# Tmem42 – Transmembrane protein 42 in Mus musculus

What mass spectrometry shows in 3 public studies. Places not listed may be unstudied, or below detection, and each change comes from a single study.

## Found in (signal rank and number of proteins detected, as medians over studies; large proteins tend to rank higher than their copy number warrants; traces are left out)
  late 2-cell embryo | #2600 of 5200 (2 studies, 2100 to 3200)

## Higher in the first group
  CD3/CD28 activation for 24 h vs non-stimulated, empty vector, in primary CD4+ T cells from mice transduced with an empty vector: 1.9-fold (n=4)
  CD3/CD28 activation for 48 h vs non-stimulated, empty vector, in primary CD4+ T cells from mice transduced with an empty vector: 2.5-fold (n=4)
  untreated culture for 12 h vs 0 h, in cultured early preimplantation embryos of mice: 5.5-fold (n=2)

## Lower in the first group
  8-cell embryo vs 4-cell embryo, in mouse oocytes and preimplantation embryos: 3-fold (n=3)